Proteome of mouse optic nerves kept ex vivo in standard glucose medium (1 to 372 of 1490)

Optic nerves were removed from young adult mice and kept for 16 hours in oxygenated artificial cerebrospinal fluid containing 10 mM glucose. These nerves served as the control for a study asking whether oligodendrocytes can break down myelin lipids as an energy reserve when glucose runs short. The optic nerve is a white matter tract made of retinal ganglion cell axons, myelinating oligodendrocytes, astrocytes and microglia, with no neuronal cell bodies.

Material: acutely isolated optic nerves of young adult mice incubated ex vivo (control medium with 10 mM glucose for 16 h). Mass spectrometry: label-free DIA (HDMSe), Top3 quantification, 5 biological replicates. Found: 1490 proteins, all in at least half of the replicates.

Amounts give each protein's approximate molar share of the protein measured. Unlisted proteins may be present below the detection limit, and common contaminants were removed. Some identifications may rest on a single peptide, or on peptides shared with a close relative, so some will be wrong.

Tubulin alpha-4A chain (Tuba4a) [P68368]: 1.7%; Tubulin alpha-1A chain (Tuba1a) [P68369]: 1.5%; Actin, cytoplasmic 2 (Actg1) [P63260]: 1.5%; Glial fibrillary acidic protein (Gfap) [P03995]: 1.4%; Vimentin (Vim) [P20152]: 1.4%; Glyceraldehyde-3-phosphate dehydrogenase (Gapdh) [P16858]: 1.3%; Dihydropyrimidinase-related protein 2 (Dpysl2) [O08553]: 1.3%; Creatine kinase B-type (Ckb) [Q04447]: 1.1%; Tubulin beta-4A chain (Tubb4a) [Q9D6F9]: 1.1%; 2',3'-cyclic-nucleotide 3'-phosphodiesterase (Cnp) [P16330]: 1%; Hemoglobin subunit beta-1 (Hbb-b1) [P02088]: 0.9%; Alpha-enolase (Eno1) [P17182]: 0.88%; Hemoglobin subunit alpha (Hba) [P01942]: 0.81%; Pyruvate kinase PKM (Pkm) [P52480]: 0.8%; Peptidyl-prolyl cis-trans isomerase A (Ppia) [P17742]: 0.77%; Myelin proteolipid protein (Plp1) [P60202]: 0.77%; Neurofilament medium polypeptide (Nefm) [P08553]: 0.73%; Fructose-bisphosphate aldolase A (Aldoa) [P05064]: 0.73%; Carbonic anhydrase 2 (Ca2) [P00920]: 0.73%.
Glutathione S-transferase P 1 (Gstp1) [P19157]: 0.71%; Myelin basic protein (Mbp) [P04370]: 0.71%; Triosephosphate isomerase (Tpi1) [P17751]: 0.71%; Tubulin beta-3 chain (Tubb3) [Q9ERD7]: 0.7%; Neurofilament light polypeptide (Nefl) [P08551]: 0.69%; Peroxiredoxin-6 (Prdx6) [O08709]: 0.66%; Sodium/potassium-transporting ATPase subunit alpha-3 (Atp1a3) [Q6PIC6]: 0.66%; Myelin-oligodendrocyte glycoprotein (Mog) [Q61885]: 0.64%; Tubulin beta-5 chain (Tubb5) [P99024]: 0.63%; Myelin-associated glycoprotein (Mag) [P20917]: 0.63%; Heat shock cognate 71 kDa protein (Hspa8) [P63017]: 0.62%; Tubulin beta-2A chain (Tubb2a) [Q7TMM9]: 0.61%; Tubulin alpha-1B chain (Tuba1b) [P05213]: 0.61%; NAD-dependent protein deacetylase sirtuin-2 (Sirt2) [Q8VDQ8]: 0.59%; CD81 antigen (Cd81) [P35762]: 0.59%; ATP synthase F(1) complex catalytic subunit beta, mitochondrial (Atp5f1b) [P56480]: 0.55%; Histone H2A type 1-H (H2ac12) [Q8CGP6]: 0.53%; Histone H2B type 1-M (H2bc14) [P10854]: 0.53%; Calretinin (Calb2) [Q08331]: 0.52%.
14-3-3 protein zeta/delta (Ywhaz) [P63101]: 0.52%; Sodium/potassium-transporting ATPase subunit beta-1 (Atp1b1) [P14094]: 0.51%; Glucose-6-phosphate isomerase (Gpi) [P06745]: 0.51%; Fructose-bisphosphate aldolase C (Aldoc) [P05063]: 0.51%; Ubiquitin carboxyl-terminal hydrolase isozyme L1 (Uchl1) [Q9R0P9]: 0.48%; Malate dehydrogenase, cytoplasmic (Mdh1) [P14152]: 0.47%; Histone H4 (H4c1) [P62806]: 0.45%; Elongation factor 1-alpha 1 (Eef1a1) [P10126]: 0.44%; Annexin A5 (Anxa5) [P48036]: 0.43%; Tubulin polymerization-promoting protein (Tppp) [Q7TQD2]: 0.42%; 14-3-3 protein epsilon (Ywhae) [P62259]: 0.41%; Protein S100-B (S100b) [P50114]: 0.4%; Phosphoglycerate kinase 1 (Pgk1) [P09411]: 0.4%; Tubulin alpha-1C chain (Tuba1c) [P68373]: 0.39%; ATP synthase F(1) complex subunit alpha, mitochondrial (Atp5f1a) [Q03265]: 0.39%; Gamma-enolase (Eno2) [P17183]: 0.39%; Spectrin alpha chain, non-erythrocytic 1 (Sptan1) [P16546]: 0.38%; Malate dehydrogenase, mitochondrial (Mdh2) [P08249]: 0.37%; Cofilin-1 (Cfl1) [P18760]: 0.37%.
Mitochondrial potassium channel ATP-binding subunit (Abcb8) [Q9CXJ4]: 0.36%; Guanine nucleotide-binding protein G(I)/G(S)/G(T) subunit beta-1 (Gnb1) [P62874]: 0.36%; 14-3-3 protein theta (Ywhaq) [P68254]: 0.35%; Tubulin polymerization-promoting protein family member 3 (Tppp3) [Q9CRB6]: 0.34%; Sodium/potassium-transporting ATPase subunit alpha-2 (Atp1a2) [Q6PIE5]: 0.34%; Phosphatidylethanolamine-binding protein 1 (Pebp1) [P70296]: 0.34%; Calmodulin-2 (Calm2) [P0DP27]: 0.34%; Phosphoglycerate mutase 1 (Pgam1) [Q9DBJ1]: 0.33%; Rab GDP dissociation inhibitor alpha (Gdi1) [P50396]: 0.33%; Transketolase (Tkt) [P40142]: 0.33%; Thy-1 membrane glycoprotein (Thy1) [P01831]: 0.33%; Guanine nucleotide-binding protein G(o) subunit alpha (Gnao1) [P18872]: 0.32%; ADP/ATP translocase 1 (Slc25a4) [P48962]: 0.32%; Tubulin beta-4B chain (Tubb4b) [P68372]: 0.32%; Annexin A2 (Anxa2) [P07356]: 0.32%; Guanine nucleotide-binding protein G(I)/G(S)/G(T) subunit beta-2 (Gnb2) [P62880]: 0.31%; Rho GDP-dissociation inhibitor 1 (Arhgdia) [Q99PT1]: 0.3%; Tubulin beta-2B chain (Tubb2b) [Q9CWF2]: 0.3%; Non-selective voltage-gated ion channel VDAC1 (Vdac1) [Q60932]: 0.3%.
L-lactate dehydrogenase B chain (Ldhb) [P16125]: 0.29%; Peroxiredoxin-1 (Prdx1) [P35700]: 0.29%; Glutamine synthetase (Glul) [P15105]: 0.29%; Tubulin alpha-8 chain (Tuba8) [Q9JJZ2]: 0.29%; Neurofilament heavy polypeptide (Nefh) [P19246]: 0.28%; Spectrin beta chain, non-erythrocytic 1 (Sptbn1) [Q62261]: 0.28%; Alpha-internexin (Ina) [P46660]: 0.28%; L-lactate dehydrogenase A chain (Ldha) [P06151]: 0.28%; Dihydropyrimidinase-related protein 5 (Dpysl5) [Q9EQF6]: 0.27%; Cytosolic acyl coenzyme A thioester hydrolase (Acot7) [Q91V12]: 0.27%; Protein NDRG1 (Ndrg1) [Q62433]: 0.26%; Histone H3.3C (H3-5) [P02301]: 0.26%; ADP-ribosylation factor 3 (Arf3) [P61205]: 0.26%; Myelin-associated oligodendrocyte basic protein (Mobp) [Q9D2P8]: 0.25%; Neural cell adhesion molecule 1 (Ncam1) [P13595]: 0.25%; Excitatory amino acid transporter 1 (Slc1a3) [P56564]: 0.25%; Plasmolipin (Pllp) [Q9DCU2]: 0.24%; Aspartate aminotransferase, cytoplasmic (Got1) [P05201]: 0.23%; Cysteine and glycine-rich protein 1 (Csrp1) [P97315]: 0.23%.
Dihydropteridine reductase (Qdpr) [Q8BVI4]: 0.23%; Neuronal cell adhesion molecule (Nrcam) [Q810U4]: 0.23%; Rab GDP dissociation inhibitor beta (Gdi2) [Q61598]: 0.23%; Claudin-11 (Cldn11) [Q60771]: 0.22%; Heat shock protein HSP 90-alpha (Hsp90aa1) [P07901]: 0.22%; Aconitate hydratase, mitochondrial (Aco2) [Q99KI0]: 0.22%; Clathrin heavy chain 1 (Cltc) [Q68FD5]: 0.21%; Heat shock protein HSP 90-beta (Hsp90ab1) [P11499]: 0.21%; Aspartate aminotransferase, mitochondrial (Got2) [P05202]: 0.21%; Coactosin-like protein (Cotl1) [Q9CQI6]: 0.21%; Glycogen phosphorylase, brain form (Pygb) [Q8CI94]: 0.21%; Glutathione S-transferase Mu 1 (Gstm1) [P10649]: 0.21%; Phosphoserine aminotransferase (Psat1) [Q99K85]: 0.21%; Ras-related C3 botulinum toxin substrate 1 (Rac1) [P63001]: 0.2%; Guanine nucleotide-binding protein G(I)/G(S)/G(O) subunit gamma-12 (Gng12) [Q9DAS9]: 0.2%; Peroxiredoxin-2 (Prdx2) [Q61171]: 0.2%; Alpha-crystallin B chain (Cryab) [P23927]: 0.2%; Ubiquitin-ribosomal protein eL40 fusion protein (Uba52) [P62984]: 0.2%; Sodium/potassium-transporting ATPase subunit alpha-1 (Atp1a1) [Q8VDN2]: 0.2%.
Histone H3.2 (H3c2) [P84228]: 0.2%; Syntaxin-binding protein 1 (Stxbp1) [O08599]: 0.19%; Fatty acid-binding protein 5 (Fabp5) [Q05816]: 0.19%; Choline transporter-like protein 1 (Slc44a1) [Q6X893]: 0.19%; Ermin (Ermn) [Q5EBJ4]: 0.19%; Dihydropyrimidinase-related protein 3 (Dpysl3) [Q62188]: 0.19%; Ras-related protein Rap-1A (Rap1a) [P62835]: 0.19%; Tetraspanin-2 (Tspan2) [Q922J6]: 0.18%; Neuronal membrane glycoprotein M6-b (Gpm6b) [P35803]: 0.17%; Septin-8 (Septin8) [Q8CHH9]: 0.17%; Citrate synthase, mitochondrial (Cs) [Q9CZU6]: 0.17%; D-3-phosphoglycerate dehydrogenase (Phgdh) [Q61753]: 0.17%; Guanine nucleotide-binding protein G(I)/G(S)/G(O) subunit gamma-5 (Gng5) [Q80SZ7]: 0.17%; CD9 antigen (Cd9) [P40240]: 0.17%; Calnexin (Canx) [P35564]: 0.17%; Adenylosuccinate synthetase isozyme 1 (Adss1) [P28650]: 0.17%; Heat shock 70 kDa protein 12A (Hspa12a) [Q8K0U4]: 0.17%; Dihydropyrimidinase-related protein 1 (Crmp1) [P97427]: 0.16%; Sodium/potassium-transporting ATPase subunit beta-3 (Atp1b3) [P97370]: 0.16%.
Brain acid soluble protein 1 (Basp1) [Q91XV3]: 0.16%; Visinin-like protein 1 (Vsnl1) [P62761]: 0.16%; Histone H1.4 (H1-4) [P43274]: 0.16%; Myc box-dependent-interacting protein 1 (Bin1) [O08539]: 0.16%; Calreticulin (Calr) [P14211]: 0.16%; ADP-ribosylation factor 2 (Arf2) [Q8BSL7]: 0.16%; Septin-7 (Septin7) [O55131]: 0.15%; Cytochrome c oxidase subunit 2 (Mtco2) [P00405]: 0.15%; 14-3-3 protein gamma (Ywhag) [P61982]: 0.15%; 60 kDa heat shock protein, mitochondrial (Hspd1) [P63038]: 0.15%; Transaldolase (Taldo1) [Q93092]: 0.15%; Sodium/potassium-transporting ATPase subunit beta-2 (Atp1b2) [P14231]: 0.15%; Profilin-1 (Pfn1) [P62962]: 0.15%; Transitional endoplasmic reticulum ATPase (Vcp) [Q01853]: 0.14%; ADP/ATP translocase 2 (Slc25a5) [P51881]: 0.14%; Plectin (Plec) [Q9QXS1]: 0.14%; Gelsolin (Gsn) [P13020]: 0.14%; Destrin (Dstn) [Q9R0P5]: 0.14%; Phospholemman (Fxyd1) [Q9Z239]: 0.14%.
Nucleoside diphosphate kinase B (Nme2) [Q01768]: 0.14%; 14-3-3 protein beta/alpha (Ywhab) [Q9CQV8]: 0.14%; CD82 antigen (Cd82) [P40237]: 0.13%; Glycerophosphocholine cholinephosphodiesterase ENPP6 (Enpp6) [Q8BGN3]: 0.13%; Guanine nucleotide-binding protein G(i) subunit alpha-2 (Gnai2) [P08752]: 0.13%; Serine/threonine-protein phosphatase 2A 65 kDa regulatory subunit A alpha isoform (Ppp2r1a) [Q76MZ3]: 0.13%; Tubulin beta-6 chain (Tubb6) [Q922F4]: 0.13%; Annexin A6 (Anxa6) [P14824]: 0.13%; Dynein light chain 2, cytoplasmic (Dynll2) [Q9D0M5]: 0.13%; Reticulon-4 (Rtn4) [Q99P72]: 0.13%; Microtubule-associated protein 1B (Map1b) [P14873]: 0.13%; Glycolipid transfer protein (Gltp) [Q9JL62]: 0.13%; Solute carrier family 25 member 3 (Slc25a3) [Q8VEM8]: 0.13%; Cytochrome c, somatic (Cycs) [P62897]: 0.12%; Heterogeneous nuclear ribonucleoproteins A2/B1 (Hnrnpa2b1) [O88569]: 0.12%; Parkinson disease protein 7 homolog (Park7) [Q99LX0]: 0.12%; ATP synthase peripheral stalk subunit OSCP, mitochondrial (Atp5po) [Q9DB20]: 0.12%; Adenosine 5'-monophosphoramidase HINT1 (Hint1) [P70349]: 0.12%; Tenascin-R (Tnr) [Q8BYI9]: 0.12%.
Leukocyte elastase inhibitor A (Serpinb1a) [Q9D154]: 0.12%; Microtubule-associated protein 1A (Map1a) [Q9QYR6]: 0.12%; 2-iminobutanoate/2-iminopropanoate deaminase (Rida) [P52760]: 0.12%; Transgelin-3 (Tagln3) [Q9R1Q8]: 0.11%; Hepatic and glial cell adhesion molecule (Hepacam) [Q640R3]: 0.11%; Ubiquitin-like modifier-activating enzyme 1 (Uba1) [Q02053]: 0.11%; Cytoplasmic dynein 1 heavy chain 1 (Dync1h1) [Q9JHU4]: 0.11%; Dihydropyrimidinase-related protein 4 (Dpysl4) [O35098]: 0.11%; Cell division control protein 42 homolog (Cdc42) [P60766]: 0.11%; Fatty acid synthase (Fasn) [P19096]: 0.11%; Tubulin alpha chain-like 3 (Tubal3) [Q3UX10]: 0.11%; Ankyrin-2 (Ank2) [Q8C8R3]: 0.11%; Adenylyl cyclase-associated protein 1 (Cap1) [P40124]: 0.11%; Astrocytic phosphoprotein PEA-15 (Pea15) [Q62048]: 0.11%; Arf-GAP with SH3 domain, ANK repeat and PH domain-containing protein 2 (Asap2) [Q7SIG6]: 0.11%; ATP synthase peripheral stalk subunit d, mitochondrial (Atp5pd) [Q9DCX2]: 0.11%; Fascin (Fscn1) [Q61553]: 0.11%; Transforming protein RhoA (Rhoa) [Q9QUI0]: 0.11%; 14-3-3 protein eta (Ywhah) [P68510]: 0.11%.
Glutamate dehydrogenase 1, mitochondrial (Glud1) [P26443]: 0.11%; Breast carcinoma-amplified sequence 1 homolog (Bcas1) [Q80YN3]: 0.11%; Peroxiredoxin-5, mitochondrial (Prdx5) [P99029]: 0.11%; Protein disulfide-isomerase A3 (Pdia3) [P27773]: 0.1%; Endonuclease domain-containing 1 protein (Endod1) [Q8C522]: 0.1%; Synaptic vesicle membrane protein VAT-1 homolog (Vat1) [Q62465]: 0.1%; Band 4.1-like protein 3 (Epb41l3) [Q9WV92]: 0.1%; 26S proteasome non-ATPase regulatory subunit 7 (Psmd7) [P26516]: 0.1%; WD repeat-containing protein 1 (Wdr1) [O88342]: 0.1%; V-type proton ATPase subunit B, brain isoform (Atp6v1b2) [P62814]: 0.1%; Versican core protein (Vcan) [Q62059]: 0.1%; Dynamin-1 (Dnm1) [P39053]: 0.1%; Aldehyde dehydrogenase 1A1 (Aldh1a1) [P24549]: 0.1%; Dynein light chain 1, cytoplasmic (Dynll1) [P63168]: 0.099%; ADP-ribosylation factor 5 (Arf5) [P84084]: 0.099%; Myristoylated alanine-rich C-kinase substrate (Marcks) [P26645]: 0.099%; V-type proton ATPase catalytic subunit A (Atp6v1a) [P50516]: 0.099%; ATP synthase F(0) complex subunit f, mitochondrial (Atp5mf) [P56135]: 0.098%; Aquaporin-4 (Aqp4) [P55088]: 0.098%.
Elongation factor 1-alpha 2 (Eef1a2) [P62631]: 0.098%; Syntaxin-1B (Stx1b) [P61264]: 0.097%; Ubiquitin-conjugating enzyme E2 N (Ube2n) [P61089]: 0.097%; Lactoylglutathione lyase (Glo1) [Q9CPU0]: 0.096%; Guanine nucleotide-binding protein G(q) subunit alpha (Gnaq) [P21279]: 0.096%; Rho-related GTP-binding protein RhoB (Rhob) [P62746]: 0.096%; Isocitrate dehydrogenase [NAD] subunit alpha, mitochondrial (Idh3a) [Q9D6R2]: 0.093%; Microtubule-associated protein tau (Mapt) [P10637]: 0.092%; ATP-dependent 6-phosphofructokinase, muscle type (Pfkm) [P47857]: 0.092%; Platelet-activating factor acetylhydrolase IB subunit alpha2 (Pafah1b2) [Q61206]: 0.091%; Rho-related GTP-binding protein RhoG (Rhog) [P84096]: 0.091%; Glyoxalase domain-containing protein 4 (Glod4) [Q9CPV4]: 0.09%; ADP-ribosylation factor 4 (Arf4) [P61750]: 0.089%; Cytochrome b-c1 complex subunit 2, mitochondrial (Uqcrc2) [Q9DB77]: 0.089%; Cytochrome c oxidase subunit 6A1, mitochondrial (Cox6a1) [P43024]: 0.089%; Profilin-2 (Pfn2) [Q9JJV2]: 0.088%; Cytochrome c oxidase subunit 4 isoform 1, mitochondrial (Cox4i1) [P19783]: 0.087%; Chloride intracellular channel protein 4 (Clic4) [Q9QYB1]: 0.087%; Protein-arginine deiminase type-2 (Padi2) [Q08642]: 0.087%.
Ras-related protein Rab-7a (Rab7a) [P51150]: 0.087%; Retinol-binding protein 1 (Rbp1) [Q00915]: 0.086%; Ras-related protein Rab-10 (Rab10) [P61027]: 0.086%; Septin-2 (Septin2) [P42208]: 0.086%; Histone H1.2 (H1-2) [P15864]: 0.084%; Protein S100-A1 (S100a1) [P56565]: 0.084%; Ras-related protein Ral-A (Rala) [P63321]: 0.083%; Septin-4 (Septin4) [P28661]: 0.083%; Endoplasmic reticulum chaperone BiP (Hspa5) [P20029]: 0.082%; 4-aminobutyrate aminotransferase, mitochondrial (Abat) [P61922]: 0.081%; Prelamin-A/C (Lmna) [P48678]: 0.081%; Excitatory amino acid transporter 2 (Slc1a2) [P43006]: 0.08%; Alcohol dehydrogenase class-3 (Adh5) [P28474]: 0.08%; Moesin (Msn) [P26041]: 0.08%; Non-selective voltage-gated ion channel VDAC2 (Vdac2) [Q60930]: 0.079%; Hexokinase-1 (Hk1) [P17710]: 0.078%; Isocitrate dehydrogenase [NADP] cytoplasmic (Idh1) [O88844]: 0.077%; Immunoglobulin superfamily member 8 (Igsf8) [Q8R366]: 0.077%; Protein S100-A6 (S100a6) [P14069]: 0.077%.
Gap junction alpha-1 protein (Gja1) [P23242]: 0.077%; Nucleoside diphosphate kinase A (Nme1) [P15532]: 0.076%; Non-selective voltage-gated ion channel VDAC3 (Vdac3) [Q60931]: 0.075%; F-box only protein 2 (Fbxo2) [Q80UW2]: 0.075%; Microtubule-associated protein 4 (Map4) [P27546]: 0.073%; Ras-related protein Rab-1A (Rab1a) [P62821]: 0.073%; Prolargin (Prelp) [Q9JK53]: 0.073%; Heterogeneous nuclear ribonucleoprotein K (Hnrnpk) [P61979]: 0.073%; Adenosylhomocysteinase (Ahcy) [P50247]: 0.072%; Nesprin-2 (Syne2) [Q6ZWQ0]: 0.071%; Synaptotagmin-5 (Syt5) [Q9R0N5]: 0.071%; Peptidyl-prolyl cis-trans isomerase FKBP1A (Fkbp1a) [P26883]: 0.071%; Alpha-actinin-4 (Actn4) [P57780]: 0.071%; AP-2 complex subunit beta (Ap2b1) [Q9DBG3]: 0.071%; Cytochrome b-c1 complex subunit 1, mitochondrial (Uqcrc1) [Q9CZ13]: 0.071%; Aspartoacylase (Aspa) [Q8R3P0]: 0.071%; Rootletin (Crocc) [Q8CJ40]: 0.071%; Cytosol aminopeptidase (Lap3) [Q9CPY7]: 0.071%; Unconventional myosin-Id (Myo1d) [Q5SYD0]: 0.07%.
Pyruvate dehydrogenase E1 component subunit beta, mitochondrial (Pdhb) [Q9D051]: 0.07%; Heat shock 70 kDa protein 4L (Hspa4l) [P48722]: 0.07%; Membrane-associated progesterone receptor component 1 (Pgrmc1) [O55022]: 0.069%; Glycerol-3-phosphate dehydrogenase [NAD(+)], cytoplasmic (Gpd1) [P13707]: 0.069%; Phosphatidylinositol transfer protein alpha isoform (Pitpna) [P53810]: 0.069%; Brevican core protein (Bcan) [Q61361]: 0.068%; Stress-70 protein, mitochondrial (Hspa9) [P38647]: 0.068%; ATP-citrate synthase (Acly) [Q91V92]: 0.067%; Leukocyte surface antigen CD47 (Cd47) [Q61735]: 0.067%; Glutathione S-transferase Mu 5 (Gstm5) [P48774]: 0.067%; T-complex protein 1 subunit eta (Cct7) [P80313]: 0.067%; Aldo-keto reductase family 1 member B1 (Akr1b1) [P45376]: 0.066%; Elongation factor 2 (Eef2) [P58252]: 0.066%; Monocarboxylate transporter 1 (Slc16a1) [P53986]: 0.066%; Alpha-centractin (Actr1a) [P61164]: 0.066%; Isocitrate dehydrogenase [NADP], mitochondrial (Idh2) [P54071]: 0.066%; ATP synthase F(0) complex subunit 8 (Mtatp8) [P03930]: 0.065%; Translationally-controlled tumor protein (Tpt1) [P63028]: 0.065%; Transcriptional activator protein Pur-alpha (Pura) [P42669]: 0.065%.
Large ribosomal subunit protein P1 (Rplp1) [P47955]: 0.065%; Protein disulfide-isomerase (P4hb) [P09103]: 0.064%; Protein-L-isoaspartate(D-aspartate) O-methyltransferase (Pcmt1) [P23506]: 0.064%; T-complex protein 1 subunit beta (Cct2) [P80314]: 0.064%; Electrogenic sodium bicarbonate cotransporter 1 (Slc4a4) [O88343]: 0.064%; Aldehyde dehydrogenase, mitochondrial (Aldh2) [P47738]: 0.064%; Microtubule-associated protein 1 light chain 3 alpha (Map1lc3a) [Q91VR7]: 0.064%; Ornithine aminotransferase, mitochondrial (Oat) [P29758]: 0.064%; Cullin-associated NEDD8-dissociated protein 1 (Cand1) [Q6ZQ38]: 0.064%; Serpin H1 (Serpinh1) [P19324]: 0.063%; Mitogen-activated protein kinase 3 (Mapk3) [Q63844]: 0.063%; Cytochrome b5 type B (Cyb5b) [Q9CQX2]: 0.063%; Histone H3.1 (H3c1) [P68433]: 0.063%; Alpha-adducin (Add1) [Q9QYC0]: 0.063%; Dihydrolipoyllysine-residue acetyltransferase component of pyruvate dehydrogenase complex, mitochondrial (Dlat) [Q8BMF4]: 0.062%; Biglycan (Bgn) [P28653]: 0.062%; Neurofascin (Nfasc) [Q810U3]: 0.062%; GTP-binding nuclear protein Ran (Ran) [P62827]: 0.061%; T-complex protein 1 subunit gamma (Cct3) [P80318]: 0.061%.
Band 4.1-like protein 2 (Epb41l2) [O70318]: 0.061%; Tropomyosin alpha-3 chain (Tpm3) [P21107]: 0.06%; ATP synthase peripheral stalk subunit b, mitochondrial (Atp5pb) [Q9CQQ7]: 0.06%; Secernin-1 (Scrn1) [Q9CZC8]: 0.06%; Basigin (Bsg) [P18572]: 0.06%; Adenylate kinase isoenzyme 1 (Ak1) [Q9R0Y5]: 0.059%; Macrophage migration inhibitory factor (Mif) [P34884]: 0.059%; Dynactin subunit 2 (Dctn2) [Q99KJ8]: 0.059%; Pyruvate dehydrogenase E1 component subunit alpha, somatic form, mitochondrial (Pdha1) [P35486]: 0.059%; Guanine nucleotide-binding protein G(i) subunit alpha-1 (Gnai1) [B2RSH2]: 0.058%; Thioredoxin-dependent peroxide reductase, mitochondrial (Prdx3) [P20108]: 0.058%; Albumin (Alb) [P07724]: 0.058%; Dihydrolipoyl dehydrogenase, mitochondrial (Dld) [O08749]: 0.058%; Ras-related protein Rab-5C (Rab5c) [P35278]: 0.058%; Heterogeneous nuclear ribonucleoprotein A3 (Hnrnpa3) [Q8BG05]: 0.058%; Cytochrome c oxidase subunit 6B1 (Cox6b1) [P56391]: 0.058%; Synaptophysin-like protein 1 (Sypl1) [O09117]: 0.058%; Gamma-synuclein (Sncg) [Q9Z0F7]: 0.057%; Solute carrier family 12 member 2 (Slc12a2) [P55012]: 0.057%.
Endoplasmin (Hsp90b1) [P08113]: 0.057%; Microfibril-associated glycoprotein 4 (Mfap4) [Q9D1H9]: 0.057%; T-complex protein 1 subunit zeta (Cct6a) [P80317]: 0.055%; Superoxide dismutase [Mn], mitochondrial (Sod2) [P09671]: 0.055%; Serine/threonine-protein phosphatase PP1-beta catalytic subunit (Ppp1cb) [P62141]: 0.055%; T-complex protein 1 subunit epsilon (Cct5) [P80316]: 0.055%; Guanine nucleotide-binding protein G(s) subunit alpha isoforms short (Gnas) [P63094]: 0.055%; Methylmalonate-semialdehyde/malonate-semialdehyde dehydrogenase [acylating], mitochondrial (Aldh6a1) [Q9EQ20]: 0.055%; Cell adhesion molecule 3 (Cadm3) [Q99N28]: 0.055%; F-actin-capping protein subunit alpha-2 (Capza2) [P47754]: 0.054%; Acetyl-CoA acetyltransferase, mitochondrial (Acat1) [Q8QZT1]: 0.054%; Vesicle-fusing ATPase (Nsf) [P46460]: 0.054%; RUN and FYVE domain-containing protein 2 (Rufy2) [Q8R4C2]: 0.053%; Ras-related protein Rap-1b (Rap1b) [Q99JI6]: 0.053%; Trifunctional enzyme subunit alpha, mitochondrial (Hadha) [Q8BMS1]: 0.053%; Myelin protein P0 (Mpz) [P27573]: 0.053%; Heat shock 70 kDa protein 4 (Hspa4) [Q61316]: 0.053%; A-kinase anchor protein 12 (Akap12) [Q9WTQ5]: 0.053%; UBX domain-containing protein 4 (Ubxn4) [Q8VCH8]: 0.053%.
Haloacid dehalogenase-like hydrolase domain-containing protein 2 (Hdhd2) [Q3UGR5]: 0.052%; Calponin-3 (Cnn3) [Q9DAW9]: 0.052%; Heat shock protein beta-1 (Hspb1) [P14602]: 0.052%; Bifunctional phosphoribosylaminoimidazole carboxylase/phosphoribosylaminoimidazole succinocarboxamide synthetase (Paics) [Q9DCL9]: 0.052%; Glycerol-3-phosphate dehydrogenase, mitochondrial (Gpd2) [Q64521]: 0.052%; Ras-related protein Rab-6A (Rab6a) [P35279]: 0.052%; ATP-dependent 6-phosphofructokinase, liver type (Pfkl) [P12382]: 0.051%; 6-phosphogluconate dehydrogenase, decarboxylating (Pgd) [Q9DCD0]: 0.051%; Vinculin (Vcl) [Q64727]: 0.051%; Phosphatidylinositol 5-phosphate 4-kinase type-2 alpha (Pip4k2a) [O70172]: 0.051%; Transgelin-2 (Tagln2) [Q9WVA4]: 0.051%; Fumarate hydratase, mitochondrial (Fh) [P97807]: 0.05%; Galectin-4 (Lgals4) [Q8K419]: 0.05%; Glutamine amidotransferase-like class 1 domain-containing protein 3, mitochondrial (Gatd3) [Q9D172]: 0.05%; Acetyl-CoA acetyltransferase, cytosolic (Acat2) [Q8CAY6]: 0.05%; Endophilin-A1 (Sh3gl2) [Q62420]: 0.05%; CDGSH iron-sulfur domain-containing protein 1 (Cisd1) [Q91WS0]: 0.05%; Microtubule-associated protein 6 (Map6) [Q7TSJ2]: 0.05%; Calpain small subunit 1 (Capns1) [O88456]: 0.05%.
T-complex protein 1 subunit delta (Cct4) [P80315]: 0.05%; Alpha-actinin-1 (Actn1) [Q7TPR4]: 0.049%; Pyridoxal kinase (Pdxk) [Q8K183]: 0.049%; Ryanodine receptor 2 (Ryr2) [E9Q401]: 0.049%; Vesicle-associated membrane protein-associated protein B (Vapb) [Q9QY76]: 0.049%; V-type proton ATPase subunit E 1 (Atp6v1e1) [P50518]: 0.048%; Poly(rC)-binding protein 1 (Pcbp1) [P60335]: 0.048%; Stress-induced-phosphoprotein 1 (Stip1) [Q60864]: 0.048%; Amino acid transporter heavy chain SLC3A2 (Slc3a2) [P10852]: 0.048%; S-adenosylhomocysteine hydrolase-like protein 1 (Ahcyl1) [Q80SW1]: 0.048%; Phosphoglucomutase-1 (Pgm1) [Q9D0F9]: 0.048%.

The top of the list combines axonal proteins (tubulins, neurofilaments NEFM and NEFL, DPYSL2), the astrocyte intermediate filaments GFAP and vimentin, and myelin and oligodendrocyte proteins such as CNP, PLP1, MBP, MOG, MAG, CA2 and SIRT2, alongside abundant glycolytic enzymes. Hemoglobin chains rank high because the nerve carries residual blood. This acquisition mode is known to underestimate exceptionally abundant myelin proteins, so PLP1 and MBP probably rank lower here than their true share.